## Homo sapiens TXLNA Alpha-taxilin (entries 1 to 225 of 901)

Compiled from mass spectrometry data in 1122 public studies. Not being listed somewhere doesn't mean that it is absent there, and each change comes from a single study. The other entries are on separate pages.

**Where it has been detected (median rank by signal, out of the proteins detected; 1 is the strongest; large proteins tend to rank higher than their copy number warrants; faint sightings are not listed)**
  1BR3-hTERT cells	no. 260 of 7400 (1 study)
  hematopoietic stem cells	no. 220 of 3500 (1 study)
  1321N1 cells	no. 440 of 11000 (1 study)
  MRC-5 cells (Homo sapiens with Simian adenovirus Y25 with Severe acute respiratory syndrome coronavirus 2)	no. 380 of 5900 (1 study)
  CHME3 cells	no. 340 of 3800 (1 study)
  mesangial cells	no. 460 of 6800 (1 study)
  MD55A3 cells	no. 510 of 7700 (1 study)
  SNU-C5 cells	no. 540 of 8000 (1 study)
  SNU-C5 cells (Homo sapiens with Escherichia coli)	no. 580 of 9100 (1 study)
  mammary epithelial and breast cancer cell lines	no. 410 of 4300 (1 study)
  KM12L4a cells	no. 480 of 5600 (1 study)
  Ewing sarcoma cells	no. 560 of 7300 (1 study)
  RD cells (Homo sapiens with Enterovirus A71)	no. 340 of 2600 (1 study)
  THP-1 macrophages (Homo sapiens with Vaccinia virus)	no. 580 of 7200 (1 study)
  AC16 cells (Homo sapiens with Severe acute respiratory syndrome coronavirus 2)	no. 460 of 4400 (1 study)
  TIG-3 cells	no. 580 of 6700 (1 study)
  MDA-MB-436 cells	no. 290 of 1600 (1 study)
  MDA-MB-468 cells	no. 540 of 5600 (5 studies, 500 to 1100)
  BT-549 cells	no. 570 of 5900 (4 studies, 410 to 1600)
  cancer cell lines	no. 620 of 6900 (2 studies, 340 to 900)
  SK-MEL-239 cells	no. 520 of 4700 (1 study)
  VL-17A cells	no. 600 of 6100 (1 study)
  SK-OV-3 cells	no. 480 of 3900 (5 studies, 270 to 2500)
  fibroblasts (Homo sapiens with Murine respirovirus)	no. 650 of 7300 (1 study)
  MEL202 R625G-DEG cells	no. 700 of 7900 (1 study)
  bone marrow stromal stem cells	no. 480 of 3700 (1 study)
  LNCaP AI cells	no. 660 of 6700 (1 study)
  ERα-CALUX cells	no. 560 of 4700 (1 study)
  COR-L24 cells	no. 780 of 8500 (1 study)
  HFE145 cells	no. 420 of 2400 (1 study)
  HFFF2 cells	no. 710 of 6700 (1 study)
  MRC-5 cells	no. 600 of 4700 (2 studies, 360 to 830)
  HFFF-TERT fibroblasts (Homo sapiens with Vaccinia virus)	no. 730 of 6900 (2 studies, 550 to 900)
  T24 cells	no. 660 of 5700 (3 studies, 470 to 1200)
  LM2 cells	no. 750 of 7400 (1 study)
  HUVEC-CS cells	no. 690 of 5900 (1 study)
  Patu-T cells	no. 470 of 2800 (1 study)
  KBM-7 cells	no. 800 of 7500 (1 study)
  Flp-In T-REx 293 cells	no. 840 of 8300 (1 study)
  NBL-S cells	no. 580 of 3900 (1 study)
  synovial membrane	no. 770 of 7000 (1 study)
  SUIT-2.028 cells	no. 390 of 1700 (1 study)
  Huh7 cells (Homo sapiens with SARS coronavirus)	no. 750 of 6500 (1 study)
  ovarian clear cell carcinoma cells	no. 730 of 6100 (1 study)
  Huh7 cells (Homo sapiens with MERS coronavirus)	no. 780 of 6900 (1 study)
  GSC456 glioblastoma stem cells	no. 790 of 7000 (1 study)
  hTERT RPE-1 cells	no. 800 of 7100 (3 studies, 580 to 1700)
  HFFF-TERT fibroblasts	no. 790 of 6900 (2 studies, 580 to 1000)
  BLM cells	no. 840 of 7700 (1 study)
  OCI-Ly1 cells	no. 850 of 7900 (1 study)
  HPNE cells	no. 680 of 4900 (1 study)
  T2 cells	no. 680 of 4700 (1 study)
  NLF cells	no. 600 of 3600 (1 study)
  Hs 578T cells	no. 750 of 5600 (2 studies, 370 to 1100)
  SKOV3-IP1 cells	no. 800 of 6300 (1 study)
  PANC-1 and stellate cell co-culture	no. 470 of 2200 (1 study)
  U2OS cells	no. 730 of 5200 (18 studies, middle half 600 to 1000)
  lymphoma cell lines	no. 980 of 9100 (1 study)
  A549 cells (Homo sapiens with Simian adenovirus Y25 with Severe acute respiratory syndrome coronavirus 2)	no. 830 of 6400 (1 study)
  MCF7 and T47D cells	no. 910 of 7400 (1 study)
  telencephalic organoids	no. 810 of 5900 (1 study)
  pericytes (Homo sapiens with Human immunodeficiency virus 1 with Severe acute respiratory syndrome coronavirus 2)	no. 860 of 6500 (1 study)
  RC-K8 cells	no. 940 of 7800 (1 study)
  HK-2 cells (Homo sapiens with Severe acute respiratory syndrome coronavirus 2)	no. 720 of 4300 (1 study)
  RKO cells	no. 790 of 5200 (9 studies, middle half 660 to 850)
  osteoblasts	no. 930 of 7100 (1 study)
  HFFF2 cells (Homo sapiens with Human betaherpesvirus 5)	no. 910 of 6800 (1 study)
  OCI cells	no. 600 of 2900 (1 study)
  KMS-34 cells	no. 770 of 4700 (1 study)
  HLE-B3 cells	no. 770 of 4600 (1 study)
  WM239A cells	no. 970 of 7200 (1 study)
  OECM-1 cells	no. 940 of 6700 (1 study)
  GAMG cells	no. 960 of 7000 (2 studies, 840 to 1100)
  TEX cells	no. 950 of 6800 (1 study)
  alveolar type 2 epithelial cells	no. 590 of 2600 (1 study)
  dental pulp stem cells	no. 770 of 4400 (1 study)
  SiHa cells (Homo sapiens with Human papillomavirus type 16)	no. 730 of 3900 (1 study)
  pericytes (Homo sapiens with Severe acute respiratory syndrome coronavirus 2)	no. 950 of 6500 (1 study)
  mesenchymal stem cells	no. 810 of 4800 (4 studies, 320 to 1600)
  A431/CCKBR cells	no. 700 of 3500 (1 study)
  kidney tubular epithelial cells	no. 1100 of 9200 (1 study)
  Calu-3 cells (Homo sapiens with Severe acute respiratory syndrome coronavirus 2)	no. 1000 of 7400 (3 studies, 830 to 2200)
  NT2-D1 cells	no. 830 of 4800 (1 study)
  A549-ACE2 cells (Homo sapiens with Severe acute respiratory syndrome coronavirus 2)	no. 910 of 5700 (3 studies, 720 to 2000)
  retinal pigment epithelium	no. 1000 of 7100 (1 study)
  MDA-MB-231-LM2 cells	no. 910 of 5600 (1 study)
  A549-ACE2 cells	no. 920 of 5700 (3 studies, 720 to 1900)
  U1 cells (Homo sapiens with Human immunodeficiency virus 1)	no. 980 of 6400 (1 study)
  fibroblasts (Homo sapiens with Human betaherpesvirus 5)	no. 1000 of 6900 (1 study)
  QBI-293 cells	no. 1000 of 7000 (1 study)
  embryoid bodies	no. 1100 of 7200 (1 study)
  LS1034 cells	no. 1100 of 7900 (1 study)
  iPSC-derived neural cells	no. 1100 of 8300 (1 study)
  liver spheroids	no. 960 of 5900 (1 study)
  giant cell tumor of bone cells	no. 1000 of 7000 (1 study)
  SK-N-SH cells (Homo sapiens with Severe acute respiratory syndrome coronavirus 2)	no. 850 of 4600 (1 study)
  luminal progenitor cells	no. 960 of 5800 (1 study)
  head and neck squamous cell carcinoma tumor	no. 1200 of 9200 (1 study)
  cancer-associated fibroblasts	no. 1000 of 6700 (2 studies, 920 to 1200)
  SD-1 cells	no. 960 of 5700 (1 study)
  T-ALL cells	no. 880 of 4800 (2 studies, 840 to 930)
  T-REx-293 cells	no. 1100 of 7100 (2 studies, 800 to 1300)
  HFFF-TERT fibroblasts (Homo sapiens with Human betaherpesvirus 5)	no. 1100 of 7000 (2 studies, 820 to 1300)
  Expi293F cells	no. 750 of 3400 (1 study)
  fibroblasts (Homo sapiens with human cytomegalovirus)	no. 1100 of 6600 (1 study)
  MNT-1 cells	no. 1000 of 5800 (2 studies, 580 to 1400)
  LPS141 cells	no. 1100 of 6600 (1 study)
  trophectoderm stem cells	no. 730 of 3000 (1 study)
  liver sinusoidal endothelial cells	no. 1100 of 6800 (1 study)
  iPSC-derived neuronal cells	no. 1200 of 7600 (1 study)
  mammary xenograft tumor (Homo sapiens with Mus musculus)	no. 1200 of 8100 (1 study)
  BxPC-3 cells	no. 780 of 3300 (3 studies, 780 to 990)
  renal proximal tubular epithelial cells (Homo sapiens with BK polyomavirus)	no. 1200 of 7500 (1 study)
  HEK293T cells	no. 990 of 5300 (46 studies, middle half 670 to 1400)
  renal proximal tubular epithelial cells	no. 1200 of 7500 (1 study)
  HCT-15 cells	no. 1000 of 5900 (2 studies, 520 to 1600)
  BT40 cells	no. 930 of 4600 (1 study)
  imBMEP-A cells	no. 810 of 3500 (1 study)
  BJ-5ta cells	no. 1100 of 6400 (1 study)
  HaCaT cells (Homo sapiens with Human alphaherpesvirus 1)	no. 1000 of 5800 (1 study)
  osteosarcoma cells	no. 1200 of 7100 (1 study)
  iPSC-derived astrocytes (Homo sapiens with JC polyomavirus)	no. 1200 of 7600 (1 study)
  U251 cells	no. 1000 of 5400 (3 studies, 910 to 1700)
  midbrain organoids	no. 1100 of 6300 (1 study)
  Ishikawa cells	no. 1000 of 5400 (2 studies, 460 to 1600)
  cervical squamous cell carcinoma cells	no. 1100 of 6300 (1 study)
  HEL92.1.7 cells	no. 1100 of 5800 (1 study)
  MOLT-4 cells	no. 1000 of 5600 (2 studies, 480 to 1600)
  HEL cells	no. 1000 of 5500 (1 study)
  Huh1 cells	no. 1100 of 5900 (2 studies, 880 to 1300)
  Flp-In 293 cells	no. 1200 of 7700 (1 study)
  SW620 cells	no. 1100 of 6500 (5 studies, 890 to 2500)
  SEM cells	no. 1300 of 8100 (1 study)
  DKFZ-BT40 cells	no. 1100 of 5600 (1 study)
  synovial fibroblasts	no. 900 of 4100 (2 studies, 290 to 1500)
  HaCaT cells	no. 1100 of 5800 (5 studies, 670 to 2100)
  iPSC-derived retinal pigment epithelium	no. 1200 of 7600 (1 study)
  293T cells (Homo sapiens with Severe acute respiratory syndrome coronavirus 2)	no. 1200 of 7600 (1 study)
  LN-229 cells	no. 630 of 2000 (2 studies, 500 to 760)
  NCI-H1568 cells	no. 1200 of 7200 (1 study)
  U937 cells	no. 1000 of 5400 (6 studies, 810 to 1400)
  KM12C cells	no. 1200 of 6800 (1 study)
  A375 cells	no. 1100 of 5800 (15 studies, middle half 910 to 1700)
  WPMY-1 cells	no. 800 of 3100 (1 study)
  SNU-423 cells	no. 1200 of 6600 (1 study)
  hepatic stellate cells	no. 1200 of 6400 (1 study)
  ECRF24 cells	no. 840 of 3300 (1 study)
  BeWo b30 cells	no. 920 of 4000 (1 study)
  chorionic villus	no. 380 of 680 (1 study)
  SW48 cells	no. 850 of 3400 (1 study)
  breast cell lines	no. 710 of 2300 (1 study)
  pancreatic cancer cell lines	no. 860 of 3500 (1 study)
  HEK293 cells	no. 1100 of 5500 (49 studies, middle half 850 to 1300)
  Panc-1 cells	no. 1100 of 5900 (7 studies, 450 to 2100)
  KG-1 cells	no. 1100 of 6000 (1 study)
  KM12SM cells	no. 1200 of 6700 (1 study)
  KYSE-270 cells	no. 1300 of 8300 (1 study)
  double-positive cells	no. 1100 of 5800 (1 study)
  Huh7 cells (Homo sapiens with Severe acute respiratory syndrome coronavirus 2)	no. 1100 of 5900 (2 studies, 930 to 1300)
  glioblastoma stem cells	no. 860 of 3400 (1 study)
  UT-7 cells	no. 1100 of 5900 (1 study)
  cultured cancer cells	no. 1400 of 8300 (1 study)
  A1847 cells	no. 990 of 4400 (1 study)
  SaOS-2 cells	no. 1100 of 5400 (2 studies, 990 to 1200)
  neural progenitor cells	no. 1200 of 6500 (4 studies, 820 to 1400)
  293T cells	no. 1100 of 5400 (2 studies, 980 to 1200)
  SeAx cells	no. 890 of 3500 (1 study)
  MDA-MB-231 cells	no. 1000 of 4300 (38 studies, middle half 720 to 1600)
  Mono-Mac-6 cells	no. 1200 of 6000 (1 study)
  RD cells	no. 1300 of 7700 (2 studies, 1100 to 1600)
  SW480 cells	no. 1200 of 6700 (8 studies, middle half 940 to 1600)
  UM-UC-3 cells	no. 1100 of 5200 (1 study)
  K029A cells	no. 1200 of 6600 (1 study)
  Panc 10.05 cells	no. 1100 of 5500 (1 study)
  OKF6/TERT1 cells	no. 990 of 4100 (1 study)
  MIA PaCa-2 cells	no. 1100 of 5200 (11 studies, middle half 650 to 1500)
  NALM-6 cells	no. 1400 of 8100 (1 study)
  neurons	no. 1200 of 5800 (1 study)
  SU.86.86 cells	no. 1400 of 7900 (1 study)
  bone marrow mesenchymal stem cells	no. 1100 of 5500 (2 studies, 980 to 1300)
  LS180 cells	no. 1600 of 11000 (1 study)
  Caki-1 cells	no. 900 of 3400 (1 study)
  451Lu cells	no. 980 of 4000 (1 study)
  SK-MEL-28 cells	no. 1300 of 7000 (2 studies, 690 to 1900)
  dermal microvascular endothelial cells	no. 1300 of 6700 (2 studies, 790 to 1800)
  A549-hACE2 cells (Homo sapiens with Severe acute respiratory syndrome coronavirus 2)	no. 1300 of 6700 (1 study)
  SK-MEL-2 cells	no. 1300 of 6600 (1 study)
  ABC-1 cells	no. 910 of 3300 (1 study)
  pericytes	no. 1300 of 6500 (1 study)
  lentoid bodies	no. 1500 of 8700 (1 study)
  SH-SY5Y cells	no. 1300 of 7100 (15 studies, middle half 890 to 1900)
  HCA2 fibroblasts	no. 710 of 2000 (1 study)
  stem cell-derived cerebral organoids	no. 1200 of 5600 (1 study)
  pleura	no. 1200 of 5500 (1 study)
  urothelial cells (Homo sapiens with BK polyomavirus)	no. 1400 of 7500 (1 study)
  SW480 and SW620 cells	no. 980 of 3700 (1 study)
  OV81.2 cells	no. 1400 of 7200 (1 study)
  MFM223 and MDA-MB-231 cells	no. 1400 of 6900 (1 study)
  bladder cancer cell lines	no. 1100 of 4900 (1 study)
  SCC61 cells	no. 940 of 3300 (1 study)
  dermal lymphatic endothelial cells	no. 1100 of 4600 (1 study)
  HEK293 Flp-In cells	no. 1500 of 8400 (1 study)
  A549-hACE2 cells	no. 1300 of 6700 (1 study)
  SK-MEL-147 cells	no. 1500 of 8000 (1 study)
  LX-2 cells	no. 1400 of 7300 (2 studies, 1300 to 1500)
  LN-18 cells	no. 780 of 2300 (1 study)
  Huh7 cells	no. 1400 of 7400 (9 studies, middle half 1100 to 2900)
  RPTEC/TERT1 cells	no. 950 of 3300 (2 studies, 840 to 1100)
  WM-266-4 cells	no. 820 of 2500 (1 study)
  SK-N-BE(2) cells (Homo sapiens with Human alphaherpesvirus 3)	no. 1200 of 5600 (1 study)
  C-28/I2 cells	no. 1000 of 3800 (1 study)
  SCaBER cells	no. 1200 of 5400 (1 study)
  SQ20B cells	no. 950 of 3200 (1 study)
  urothelial cells	no. 1400 of 7500 (1 study)
  tumor pericytes	no. 1300 of 5600 (1 study)
  PLB-985 cells	no. 1300 of 5900 (1 study)
  Caco-2 cells	no. 1200 of 5200 (5 studies, 750 to 2900)
  Huh7 xenograft tumor (Homo sapiens with Mus musculus)	no. 1100 of 4400 (1 study)
  HAP1 cells	no. 1400 of 7000 (12 studies, middle half 1200 to 1700)
  OMM2.5 cells	no. 980 of 3400 (1 study)
  A431 cells	no. 1300 of 6200 (4 studies, 1200 to 1600)
  ACHN cells	no. 1000 of 3400 (1 study)
  breast	no. 1300 of 5900 (1 study)
  KG-1a cells	no. 1300 of 6000 (1 study)
  skin-derived mast cells	no. 1100 of 4100 (1 study)